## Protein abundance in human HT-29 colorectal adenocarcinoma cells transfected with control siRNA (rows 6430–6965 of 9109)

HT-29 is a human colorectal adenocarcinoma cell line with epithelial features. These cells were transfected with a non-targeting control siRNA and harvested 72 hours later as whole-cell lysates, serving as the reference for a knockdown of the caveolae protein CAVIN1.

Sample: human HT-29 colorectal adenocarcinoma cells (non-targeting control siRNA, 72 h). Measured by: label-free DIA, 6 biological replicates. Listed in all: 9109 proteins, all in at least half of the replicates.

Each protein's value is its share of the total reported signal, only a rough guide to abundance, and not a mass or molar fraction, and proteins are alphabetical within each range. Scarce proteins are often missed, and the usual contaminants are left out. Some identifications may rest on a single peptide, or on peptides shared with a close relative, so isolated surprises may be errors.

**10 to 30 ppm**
ACOX3 (Peroxisomal acyl-coenzyme A oxidase 3); AFF1 (AF4/FMR2 family member 1); ALKBH3 (Alpha-ketoglutarate-dependent dioxygenase alkB homolog 3); ANKRD54 (Ankyrin repeat domain-containing protein 54); ANTXR2 (Anthrax toxin receptor 2); AP1AR (AP-1 complex-associated regulatory protein); ARHGAP10 (Rho GTPase-activating protein 10); ARID4B (AT-rich interactive domain-containing protein 4B); ARID5B (AT-rich interactive domain-containing protein 5B); ARMC5 (Armadillo repeat-containing protein 5); ASB6 (Ankyrin repeat and SOCS box protein 6); B4GAT1 (Beta-1,4-glucuronyltransferase 1); BCLAF3 (BCLAF1 and THRAP3 family member 3); BLOC1S5 (Biogenesis of lysosome-related organelles complex 1 subunit 5); BOLA1 (BolA-like protein 1); CASC3 (Protein CASC3); CASP9 (Caspase-9); CCDC90B (Coiled-coil domain-containing protein 90B, mitochondrial); CCNT1 (Cyclin-T1); CDH3 (Cadherin-3); CDK5RAP2 (CDK5 regulatory subunit-associated protein 2); CDS2 (Phosphatidate cytidylyltransferase 2); CENPX (Centromere protein X); CEP20 (Centrosomal protein 20); CEP41 (Centrosomal protein of 41 kDa); CFAP418 (Cilia- and flagella-associated protein 418); CHPT1 (Cholinephosphotransferase 1); CINP (Cyclin-dependent kinase 2-interacting protein); CLASRP (CLK4-associating serine/arginine rich protein).
CLRN3 (Clarin-3); CNNM2 (Metal transporter CNNM2); CNST (Consortin); COL16A1 (Collagen alpha-1(XVI) chain); COMMD6 (COMM domain-containing protein 6); COX14 (Cytochrome c oxidase assembly protein COX14); CRACR2A (EF-hand calcium-binding domain-containing protein 4B); CUL9 (Cullin-9); CYB561 (Transmembrane ascorbate-dependent reductase CYB561); DHRS2 (Dehydrogenase/reductase SDR family member 2, mitochondrial); DIP2A (Disco-interacting protein 2 homolog A); DNAJC30 (DnaJ homolog subfamily C member 30, mitochondrial); DNMT3A (DNA (cytosine-5)-methyltransferase 3A); DTL (Denticleless protein homolog); DUSP14 (Dual specificity protein phosphatase 14); DUSP22 (Dual specificity protein phosphatase 22); DYM (Dymeclin); EDRF1 (Erythroid differentiation-related factor 1); EP300 (Histone acetyltransferase p300); EPB41L4B (Band 4.1-like protein 4B); ETFRF1 (Electron transfer flavoprotein regulatory factor 1); ETS2 (Protein C-ets-2); FABP6 (Gastrotropin); FAM83G (Protein FAM83G); FAM98C (Protein FAM98C); FIG4 (Polyphosphoinositide phosphatase); FLCN (Folliculin); FMNL2 (Formin-like protein 2); FOXO3B (Forkhead box protein O3B).
FSCN1 (Fascin); GDE1 (Glycerophosphodiester phosphodiesterase 1); GEMIN2 (Gem-associated protein 2); GFER (FAD-linked sulfhydryl oxidase ALR); GNPDA2 (Glucosamine-6-phosphate deaminase 2); GRAMD4 (GRAM domain-containing protein 4); GRHL1 (Grainyhead-like protein 1 homolog); GTF3A (Transcription factor IIIA); GULP1 (PTB domain-containing engulfment adapter protein 1); HAUS3 (HAUS augmin-like complex subunit 3); HEATR6 (HEAT repeat-containing protein 6); HIP1 (Huntingtin-interacting protein 1); HMG20B (SWI/SNF-related matrix-associated actin-dependent regulator of chromatin subfamily E member 1-related); HOOK2 (Protein Hook homolog 2); HYDIN (Hydrocephalus-inducing protein homolog); HYI (Putative hydroxypyruvate isomerase); IFT22 (Intraflagellar transport protein 22 homolog); IFT27 (Intraflagellar transport protein 27 homolog); IL1RAP (Interleukin-1 receptor accessory protein); INAFM2 (Putative transmembrane protein INAFM2); ING2 (Inhibitor of growth protein 2); IRAK4 (Interleukin-1 receptor-associated kinase 4); JADE3 (Protein Jade-3); JMJD1C (Probable JmjC domain-containing histone demethylation protein 2C); JMJD8 (JmjC domain-containing protein 8); KBTBD6 (Kelch repeat and BTB domain-containing protein 6); KCTD1 (BTB/POZ domain-containing protein KCTD1); KDM3A (Lysine-specific demethylase 3A); KDM5A (Lysine-specific demethylase 5A).
KIF20A (Kinesin-like protein KIF20A); KLHDC3 (Kelch domain-containing protein 3); KPTN (KICSTOR complex protein kaptin); KRT7 (Keratin, type II cytoskeletal 7); LDB1 (LIM domain-binding protein 1); LFNG (Beta-1,3-N-acetylglucosaminyltransferase lunatic fringe); LGALS2 (Galectin-2); LIN52 (Protein lin-52 homolog); LMCD1 (LIM and cysteine-rich domains protein 1); LOXL4 (Lysyl oxidase homolog 4); LRRC8D (Volume-regulated anion channel subunit LRRC8D); MAD2L1BP (MAD2L1-binding protein); MANSC1 (MANSC domain-containing protein 1); MAP1B (Microtubule-associated protein 1B); MARF1 (Meiosis regulator and mRNA stability factor 1); MAZ (Myc-associated zinc finger protein); MBD4 (Methyl-CpG-binding domain protein 4); MED22 (Mediator of RNA polymerase II transcription subunit 22); MED28 (Mediator of RNA polymerase II transcription subunit 28); MEIS2 (Homeobox protein Meis2); MMP24OS (Protein MMP24OS); MON1A (Vacuolar fusion protein MON1 homolog A); MRPL32 (Large ribosomal subunit protein bL32m); MT-CO3 (Cytochrome c oxidase subunit 3); MTR (Methionine synthase); NAPB (Beta-soluble NSF attachment protein); NAT1 (Arylamine N-acetyltransferase 1); NCOA2 (Nuclear receptor coactivator 2); NDOR1 (NADPH-dependent diflavin oxidoreductase 1).
NDUFAF6 (NADH dehydrogenase (ubiquinone) complex I, assembly factor 6); NFKBIA (NF-kappa-B inhibitor alpha); NGLY1 (Peptide-N(4)-(N-acetyl-beta-glucosaminyl)asparagine amidase); NOCT (Nocturnin); NOPCHAP1 (NOP protein chaperone 1); OPLAH (5-oxoprolinase); ORMDL2 (ORM1-like protein 2); P4HTM (Transmembrane prolyl 4-hydroxylase); PANK3 (Pantothenate kinase 3); PAPOLG (Poly(A) polymerase gamma); PARP10 (Protein mono-ADP-ribosyltransferase PARP10); PCBP4 (Poly(rC)-binding protein 4); PDE2A (cGMP-dependent 3',5'-cyclic phosphodiesterase); PDE5A (cGMP-specific 3',5'-cyclic phosphodiesterase); PDZK1IP1 (PDZK1-interacting protein 1); PGAP6 (Post-GPI attachment to proteins factor 6); PHKA1 (Phosphorylase b kinase regulatory subunit alpha, skeletal muscle isoform); PIGG (GPI ethanolamine phosphate transferase 2, catalytic subunit); PLEKHG2 (Pleckstrin homology domain-containing family G member 2); PLEKHO2 (Pleckstrin homology domain-containing family O member 2); PLPP6 (Polyisoprenoid diphosphate/phosphate phosphohydrolase PLPP6); PNPLA6 (Patatin-like phospholipase domain-containing protein 6); POGLUT2 (Protein O-glucosyltransferase 2); POT1 (Protection of telomeres protein 1); PSEN1 (Presenilin-1); PTTG1IP (Pituitary tumor-transforming gene 1 protein-interacting protein); RAC3 (Ras-related C3 botulinum toxin substrate 3); RAPGEF2 (Rap guanine nucleotide exchange factor 2); RARG (Retinoic acid receptor gamma).
RBM45 (RNA-binding protein 45); RBPMS2 (RNA-binding protein with multiple splicing 2); REG4 (Regenerating islet-derived protein 4); RGL2 (Ral guanine nucleotide dissociation stimulator-like 2); RGS10 (Regulator of G-protein signaling 10); RMND5A (E3 ubiquitin-protein transferase RMND5A); RNASEH1 (Ribonuclease H1); RNF13 (E3 ubiquitin-protein ligase RNF13); RNF220 (E3 ubiquitin-protein ligase RNF220); RPL22L1 (Ribosomal protein eL22-like); RRAGC (Ras-related GTP-binding protein C); RSRC1 (Serine/Arginine-related protein 53); RTN2 (Reticulon-2); RUNX2 (Runt-related transcription factor 2); SASH1 (SAM and SH3 domain-containing protein 1); SCAI (Protein SCAI); SCIN (Scinderin); SH2D3A (SH2 domain-containing protein 3A); SH3YL1 (SH3 domain-containing YSC84-like protein 1); SIK2 (Serine/threonine-protein kinase SIK2); SINHCAF (SIN3-HDAC complex-associated factor); SLC27A3 (Long-chain fatty acid transport protein 3); SLC30A5 (Proton-coupled zinc antiporter SLC30A5); SLC39A1 (Zinc transporter ZIP1); SMG6 (Telomerase-binding protein EST1A); SMUG1 (Single-strand selective monofunctional uracil DNA glycosylase); SMYD2 (N-lysine methyltransferase SMYD2); SNX11 (Sorting nexin-11); SPAG5 (Sperm-associated antigen 5).
STAT5B (Signal transducer and activator of transcription 5B); STK11IP (Serine/threonine-protein kinase 11-interacting protein); SYTL4 (Synaptotagmin-like protein 4); TADA2B (Transcriptional adapter 2-beta); TAPT1 (Transmembrane anterior posterior transformation protein 1 homolog); TASP1 (Threonine aspartase 1); TBCK (TBC domain-containing protein kinase-like protein); TCEAL4 (Transcription elongation factor A protein-like 4); TCP11L1 (T-complex protein 11-like protein 1); TDP1 (Tyrosyl-DNA phosphodiesterase 1); TEX261 (Protein TEX261); TIMM22 (Mitochondrial import inner membrane translocase subunit Tim22); TMEM131 (Transmembrane protein 131); TMEM161A (Transmembrane protein 161A); TMEM168 (Transmembrane protein 168); TMEM186 (Transmembrane protein 186); TMEM208 (Transmembrane protein 208); TMEM63B (Mechanosensitive cation channel TMEM63B); TMEM92 (Transmembrane protein 92); TMPRSS2 (Transmembrane protease serine 2); TOR3A (Torsin-3A); TOX3 (TOX high mobility group box family member 3); TRAF5 (TNF receptor-associated factor 5); TRIM2 (Tripartite motif-containing protein 2); TRIM27 (Zinc finger protein RFP); TRMT13 (tRNA:m(4)X modification enzyme TRM13 homolog); TSEN54 (tRNA-splicing endonuclease subunit Sen54); TSPAN4 (Tetraspanin-4); TTC39C (Tetratricopeptide repeat protein 39C).
TWNK (Twinkle mtDNA helicase); TYSND1 (Peroxisomal leader peptide-processing protease); ULBP2 (UL16-binding protein 2); USP33 (Ubiquitin carboxyl-terminal hydrolase 33); USP6NL (USP6 N-terminal-like protein); VAMP2 (Vesicle-associated membrane protein 2); VPS37C (Vacuolar protein sorting-associated protein 37C); WDR19 (WD repeat-containing protein 19); WDR54 (WD repeat-containing protein 54); WDR91 (WD repeat-containing protein 91); WEE1 (Wee1-like protein kinase); WRAP73 (WD repeat-containing protein WRAP73); XYLT2 (Xylosyltransferase 2); YBX2 (Y-box-binding protein 2); ZBTB2 (Zinc finger and BTB domain-containing protein 2); ZBTB33 (Transcriptional regulator Kaiso); ZBTB7B (Zinc finger and BTB domain-containing protein 7B); ZER1 (Protein zer-1 homolog); ZFYVE21 (Zinc finger FYVE domain-containing protein 21); ZHX3 (Zinc fingers and homeoboxes protein 3); ZNF644 (Zinc finger protein 644); ZNF646 (Zinc finger protein 646); ZNF696 (Zinc finger protein 696); ZNF814 (Zinc finger protein 814).

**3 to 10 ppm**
ABCA2 (ATP-binding cassette sub-family A member 2); ABHD15 (Protein ABHD15); ACVR1B (Activin receptor type-1B); ADAM8 (Disintegrin and metalloproteinase domain-containing protein 8); AEBP2 (Zinc finger protein AEBP2); AGTPBP1 (Cytosolic carboxypeptidase 1); AHCYL2 (Adenosylhomocysteinase 3); ALAS1 (5-aminolevulinate synthase, non-specific, mitochondrial).
ALDH1A2 (Retinal dehydrogenase 2); ALOX5 (Polyunsaturated fatty acid 5-lipoxygenase); AMACR (Alpha-methylacyl-CoA racemase); AMBRA1 (Activating molecule in BECN1-regulated autophagy protein 1); AMIGO2 (Amphoterin-induced protein 2); ANKIB1 (Ankyrin repeat and IBR domain-containing protein 1); ANKRD13D (Ankyrin repeat domain-containing protein 13D); ANKRD52 (Serine/threonine-protein phosphatase 6 regulatory ankyrin repeat subunit C).
AP5S1 (AP-5 complex subunit sigma-1); APOBEC3C (DNA dC->dU-editing enzyme APOBEC-3C); ARHGEF17 (Rho guanine nucleotide exchange factor 17); ARHGEF40 (Rho guanine nucleotide exchange factor 40); ARID4A (AT-rich interactive domain-containing protein 4A); ARLN (Sarcoplasmic/endoplasmic reticulum calcium ATPase regulator ARLN); ARNT (Aryl hydrocarbon receptor nuclear translocator); ARSD (Arylsulfatase D).
ATAD5 (ATPase family AAA domain-containing protein 5); ATE1 (Arginyl-tRNA--protein transferase 1); ATPAF2 (ATP synthase mitochondrial F1 complex assembly factor 2); ATXN1L (Ataxin-1-like); B3GALT5 (Beta-1,3-galactosyltransferase 5); B4GALT3 (Beta-1,4-galactosyltransferase 3); BAG4 (BAG family molecular chaperone regulator 4); BAP1 (Ubiquitin carboxyl-terminal hydrolase BAP1).
BAZ2B (Bromodomain adjacent to zinc finger domain protein 2B); BMP2K (BMP-2-inducible protein kinase); BOK (Bcl-2-related ovarian killer protein); BPGM (Bisphosphoglycerate mutase); BRMS1 (Breast cancer metastasis-suppressor 1); BTBD1 (BTB/POZ domain-containing protein 1); BTRC (F-box/WD repeat-containing protein 1A); C19orf12 (Protein C19orf12).
C1RL (Complement C1r subcomponent-like protein); C2orf69 (Mitochondrial protein C2orf69); C2orf76 (UPF0538 protein C2orf76); C5orf24 (UPF0461 protein C5orf24); CALCOCO2 (Calcium-binding and coiled-coil domain-containing protein 2); CAMLG (Guided entry of tail-anchored proteins factor CAMLG); CCDC28A (Coiled-coil domain-containing protein 28A); CCDC92 (Coiled-coil domain-containing protein 92).
CCNT2 (Cyclin-T2); CDA (Cytidine deaminase); CDAN1 (Codanin-1); CDK11A (Cyclin-dependent kinase 11A); CDPF1 (Cysteine-rich DPF motif domain-containing protein 1); CDR2 (Cerebellar degeneration-related protein 2); CENPI (Centromere protein I); CEP250 (Centrosome-associated protein CEP250).
CHKB (Choline/ethanolamine kinase); CLCN3 (H(+)/Cl(-) exchange transporter 3); CLDN2 (Claudin-2); CNBP (CCHC-type zinc finger nucleic acid binding protein); COQ10A (Coenzyme Q-binding protein COQ10 homolog A, mitochondrial); CRADD (Death domain-containing protein CRADD); CREB3L1 (Cyclic AMP-responsive element-binding protein 3-like protein 1); CRELD1 (Protein disulfide isomerase CRELD1).
CROT (Peroxisomal carnitine O-octanoyltransferase); CSPP1 (Centrosome and spindle pole-associated protein 1); CYB5R2 (NADH-cytochrome b5 reductase 2); DDX60L (Probable ATP-dependent RNA helicase DDX60-like); DGCR8 (Microprocessor complex subunit DGCR8); DGKZ (Diacylglycerol kinase zeta); DOK1 (Docking protein 1); DOP1A (Protein DOP1A).
DOP1B (Protein DOP1B); DTNBP1 (Dysbindin); DYNC2H1 (Cytoplasmic dynein 2 heavy chain 1); EAPP (E2F-associated phosphoprotein); ELK1 (ETS domain-containing protein Elk-1); ELOVL7 (Very long chain fatty acid elongase 7); ELP5 (Elongator complex protein 5); EPG5 (Ectopic P granules protein 5 homolog).
ERCC1 (DNA excision repair protein ERCC-1); EXD2 (Exonuclease 3'-5' domain-containing protein 2); FANCA (Fanconi anemia group A protein); FASTKD3 (FAST kinase domain-containing protein 3, mitochondrial); FBXL12 (F-box/LRR-repeat protein 12); FBXL19 (F-box/LRR-repeat protein 19); FBXL20 (F-box/LRR-repeat protein 20); FBXO30 (F-box only protein 30).
FBXW11 (F-box/WD repeat-containing protein 11); FER (Tyrosine-protein kinase Fer); FHIP2B (FHF complex subunit HOOK-interacting protein 2B); FHL3 (Four and a half LIM domains protein 3); FIZ1 (Flt3-interacting zinc finger protein 1); FLYWCH2 (FLYWCH family member 2); FMN1 (Formin-1); FOXO3 (Forkhead box protein O3).
FURIN (Furin); GAB1 (GRB2-associated-binding protein 1); GGACT (Gamma-glutamylaminecyclotransferase); GGNBP2 (Gametogenetin-binding protein 2); GLMP (Glycosylated lysosomal membrane protein); GPAM (Glycerol-3-phosphate acyltransferase 1, mitochondrial); GPATCH11 (G patch domain-containing protein 11); GPR180 (Integral membrane protein GPR180).
GPR39 (G-protein coupled receptor 39); GRAMD2B (GRAM domain-containing protein 2B); GRB10 (Growth factor receptor-bound protein 10); GSDMB (Gasdermin-B); GSE1 (Genetic suppressor element 1); GTF2A1 (Transcription initiation factor IIA subunit 1); GTF2IRD1 (General transcription factor II-I repeat domain-containing protein 1); GTF3C6 (General transcription factor 3C polypeptide 6).
H2AC20/H2AC18 (Histone H2A type 2-C); H2BK1 (Histone H2B type 2-K1); HABP4 (Intracellular hyaluronan-binding protein 4); HAUS1 (HAUS augmin-like complex subunit 1); HAUS7 (HAUS augmin-like complex subunit 7); HAUS8 (HAUS augmin-like complex subunit 8); HDAC4 (Histone deacetylase 4); HIGD1C (HIG1 domain family member 1C).
HJURP (Holliday junction recognition protein); ICE2 (Little elongation complex subunit 2); IGSF8 (Immunoglobulin superfamily member 8); ILRUN (Protein ILRUN); INO80E (INO80 complex subunit E); INSR (Insulin receptor); IPO13 (Importin-13); IQSEC2 (IQ motif and SEC7 domain-containing protein 2).
KCNAB2 (Voltage-gated potassium channel subunit beta-2); KCTD14 (BTB/POZ domain-containing protein KCTD14); KDM2B (Lysine-specific demethylase 2B); KDM8 (Bifunctional peptidase and arginyl-hydroxylase JMJD5); KIAA1191 (Putative monooxygenase p33MONOX); KIDINS220 (Kinase D-interacting substrate of 220 kDa); KLF13 (Krueppel-like factor 13); KLHL9 (Kelch-like protein 9).
KYNU (Kynureninase); LAMA4 (Laminin subunit alpha-4); LAMC1 (Laminin subunit gamma-1); LCOR (Ligand-dependent corepressor); LIMCH1 (LIM and calponin homology domains-containing protein 1); LRCH3 (DISP complex protein LRCH3); LRIG1 (Leucine-rich repeats and immunoglobulin-like domains protein 1); LRRC45 (Leucine-rich repeat-containing protein 45).
LTO1 (Protein LTO1 homolog); MAF1 (Repressor of RNA polymerase III transcription MAF1 homolog); MAFF (Transcription factor MafF); MANBAL (Protein MANBAL); MAP3K21 (Mitogen-activated protein kinase kinase kinase 21); MAP4K3 (Mitogen-activated protein kinase kinase kinase kinase 3); MAPK12 (Mitogen-activated protein kinase 12); MAPKAP1 (Target of rapamycin complex 2 subunit MAPKAP1).
MAPT (Microtubule-associated protein tau); MBNL3 (Muscleblind-like protein 3); MBTD1 (MBT domain-containing protein 1); MCRS1 (Microspherule protein 1); MED21 (Mediator of RNA polymerase II transcription subunit 21); MED6 (Mediator of RNA polymerase II transcription subunit 6); METTL17 (Ribosome assembly protein METTL17, mitochondrial); METTL2A (tRNA N(3)-cytidine methyltransferase METTL2A).
MEX3B (RNA-binding protein MEX3B); MFSD1 (Lysosomal dipeptide transporter MFSD1); MFSD3 (Major facilitator superfamily domain-containing protein 3); MMAA (Methylmalonic aciduria type A protein, mitochondrial); MMP7 (Matrilysin); MPC1 (Mitochondrial pyruvate carrier 1); MPC2 (Mitochondrial pyruvate carrier 2); MROH6 (Maestro heat-like repeat-containing protein family member 6).
MTFMT (Methionyl-tRNA formyltransferase, mitochondrial); MTMR9 (Myotubularin-related protein 9); MYBL2 (Myb-related protein B); MYLK (Myosin light chain kinase, smooth muscle); MYRF (Myelin regulatory factor); N4BP1 (NEDD4-binding protein 1); NADK (NAD kinase); NBL1 (Neuroblastoma suppressor of tumorigenicity 1).
NCAPH2 (Condensin-2 complex subunit H2); NCBP2AS2 (Protein NCBP2AS2); NDFIP2 (NEDD4 family-interacting protein 2); NDUFAF5 (Arginine-hydroxylase NDUFAF5, mitochondrial); NFAT5 (Nuclear factor of activated T-cells 5); NIBAN1 (Protein Niban 1); NKAP (NF-kappa-B-activating protein); NR1H2 (Oxysterols receptor LXR-beta).
NR2C2 (Nuclear receptor subfamily 2 group C member 2); NUBPL (Iron-sulfur cluster transfer protein NUBPL); OCC1 (Overexpressed in colon carcinoma 1 protein); OFD1 (Centriole and centriolar satellite protein OFD1); P3H4 (Endoplasmic reticulum protein SC65); PAQR4 (Progestin and adipoQ receptor family member 4); PDE3B (cGMP-inhibited 3',5'-cyclic phosphodiesterase 3B); PDE4D (3',5'-cyclic-AMP phosphodiesterase 4D).
PDE8A (High affinity cAMP-specific and IBMX-insensitive 3',5'-cyclic phosphodiesterase 8A); PEDS1 (Plasmanylethanolamine desaturase 1); PEX26 (Peroxisome assembly protein 26); PEX7 (Peroxisomal targeting signal 2 receptor); PGGHG (Protein-glucosylgalactosylhydroxylysine glucosidase); PIP4K2A (Phosphatidylinositol 5-phosphate 4-kinase type-2 alpha); PLA2G15 (Lysosomal phospholipase A and acyltransferase); PLXND1 (Plexin-D1).
POLR3G (DNA-directed RNA polymerase III subunit RPC7); POM121 (Nuclear envelope pore membrane protein POM 121); PPM1F (Protein phosphatase 1F); PPP1R1B (Protein phosphatase 1 regulatory subunit 1B); PRAF2 (PRA1 family protein 2); PRELID1 (PRELI domain-containing protein 1, mitochondrial); PROSER1 (Proline and serine-rich protein 1); PRSS22 (Brain-specific serine protease 4).
PTP4A1 (Protein tyrosine phosphatase type IVA 1); PTPN14 (Tyrosine-protein phosphatase non-receptor type 14); PTPN7 (Tyrosine-protein phosphatase non-receptor type 7); PTPRE (Receptor-type tyrosine-protein phosphatase epsilon); RAB11FIP5 (Rab11 family-interacting protein 5); RAB30 (Ras-related protein Rab-30); RAC2 (Ras-related C3 botulinum toxin substrate 2); RAD9A (Cell cycle checkpoint control protein RAD9A).
RALGAPA1 (Ral GTPase-activating protein subunit alpha-1); RBBP8 (DNA endonuclease RBBP8); RBM41 (RNA-binding protein 41); RECQL4 (ATP-dependent DNA helicase Q4); RECQL5 (ATP-dependent DNA helicase Q5); RELB (Transcription factor RelB); REN (Renin); RHPN1 (Rhophilin-1).
RIOX1 (Ribosomal oxygenase 1); RIPK4 (Receptor-interacting serine/threonine-protein kinase 4); RNASEL (2-5A-dependent ribonuclease); RNF167 (E3 ubiquitin-protein ligase RNF167); ROGDI (Protein rogdi homolog); RPL26L1 (Ribosomal protein uL24-like); RUNX1 (Runt-related transcription factor 1); SAP30 (Histone deacetylase complex subunit SAP30).
SAP30L (Histone deacetylase complex subunit SAP30L); SC5D (Lathosterol oxidase); SDCBP2 (Syntenin-2); SDHAF3 (Succinate dehydrogenase assembly factor 3, mitochondrial); SFT2D2 (Vesicle transport protein SFT2B); SFXN5 (Sideroflexin-5); SHROOM2 (Protein Shroom2); SIL1 (Nucleotide exchange factor SIL1).
SIRT3 (NAD-dependent protein deacetylase sirtuin-3, mitochondrial); SIRT7 (NAD-dependent protein deacetylase sirtuin-7); SKA1 (SKA complex subunit 1); SLC25A23 (Mitochondrial adenyl nucleotide antiporter SLC25A23); SLC25A25 (Mitochondrial adenyl nucleotide antiporter SLC25A25); SLC30A6 (Zinc transporter 6); SLC35B4 (Nucleotide sugar transporter SLC35B4); SLC37A1 (Glucose-6-phosphate exchanger SLC37A1).
SLC41A2 (Solute carrier family 41 member 2); SLC5A6 (Sodium-dependent multivitamin transporter); SLC66A3 (Solute carrier family 66 member 3); SLC7A11 (Cystine/glutamate transporter); SLC7A6OS (Probable RNA polymerase II nuclear localization protein SLC7A6OS); SLC9A6 (Sodium/hydrogen exchanger 6); SLCO4A1 (Solute carrier organic anion transporter family member 4A1); SMPD2 (Sphingomyelin phosphodiesterase 2).
SNAPC4 (snRNA-activating protein complex subunit 4); SNX18 (Sorting nexin-18); SPATA20 (Spermatogenesis-associated protein 20); SPINK1 (Serine protease inhibitor Kazal-type 1); STARD7 (StAR-related lipid transfer protein 7, mitochondrial); STRADA (STE20-related kinase adapter protein alpha); SUMF1 (Formylglycine-generating enzyme); SYT7 (Synaptotagmin-7).
TADA3 (Transcriptional adapter 3); TCF3 (Transcription factor E2-alpha); TDRD3 (Tudor domain-containing protein 3); TERF1 (Telomeric repeat-binding factor 1); TIFA (TRAF-interacting protein with FHA domain-containing protein A); TLK2 (Serine/threonine-protein kinase tousled-like 2); TLR3 (Toll-like receptor 3); TMCO3 (Transmembrane and coiled-coil domain-containing protein 3).
TMEM101 (Transmembrane protein 101); TMEM184A (Transmembrane protein 184A); TMEM248 (Transmembrane protein 248); TMEM51 (Transmembrane protein 51); TMEM9 (Proton-transporting V-type ATPase complex assembly regulator TMEM9); TMEM9B (Transmembrane protein 9B); TREML2 (Trem-like transcript 2 protein); TRIM32 (E3 ubiquitin-protein ligase TRIM32).
TSEN2 (tRNA-splicing endonuclease subunit Sen2); TTC39B (Tetratricopeptide repeat protein 39B); TUBGCP6 (Gamma-tubulin complex component 6); TUT1 (Speckle targeted PIP5K1A-regulated poly(A) polymerase); TUT4 (Terminal uridylyltransferase 4); TXNDC15 (Thioredoxin domain-containing protein 15); TXNIP (Thioredoxin-interacting protein); UBE2J2 (Ubiquitin-conjugating enzyme E2 J2).
UBE3B (Ubiquitin-protein ligase E3B); UBN1 (Ubinuclein-1); UMAD1 (UBAP1-MVB12-associated (UMA)-domain containing protein 1); UQCC5 (Ubiquinol-cytochrome c reductase complex assembly factor 5); USP32 (Ubiquitin carboxyl-terminal hydrolase 32); USP42 (Ubiquitin carboxyl-terminal hydrolase 42); VARS2 (Valine--tRNA ligase, mitochondrial); VEZT (Vezatin).
VHL (von Hippel-Lindau disease tumor suppressor); VIM (Vimentin); VPS13D (Intermembrane lipid transfer protein VPS13D); VPS37A (Vacuolar protein sorting-associated protein 37A); WASHC2C (WASH complex subunit 2C); WHR1 (Winged helix repair factor 1); WWP1 (NEDD4-like E3 ubiquitin-protein ligase WWP1); ZDHHC6 (Palmitoyltransferase ZDHHC6).
ZNF428 (Zinc finger protein 428); ZNF511 (Zinc finger protein 511); ZNF8 (Zinc finger protein 8); ZSWIM8 (Zinc finger SWIM domain-containing protein 8); ZYG11B (Protein zyg-11 homolog B).